**Staphylococcus aureus DNA mismatch repair protein-like protein (SAUSA300_2001) [A0A0H2XER5]**

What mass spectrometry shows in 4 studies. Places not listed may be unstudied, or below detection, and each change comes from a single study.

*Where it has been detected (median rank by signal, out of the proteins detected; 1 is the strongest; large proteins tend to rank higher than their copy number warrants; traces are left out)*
cultured cells — no. 1100 of 1700 (2 studies, 1000 to 1100)

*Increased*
growth in milk vs growth on BHI — Staphylococcus aureus JE2 (MRSA) cultures grown on agar — 2.2x (n=5)
growth in milk vs growth on bovine serum — Staphylococcus aureus JE2 (MRSA) cultures grown on agar — 1.9x (n=5)

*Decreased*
6 µM L15 (5 h) vs DMSO — Staphylococcus aureus USA300 Lac (JE2) cells — 2.3x (n=4)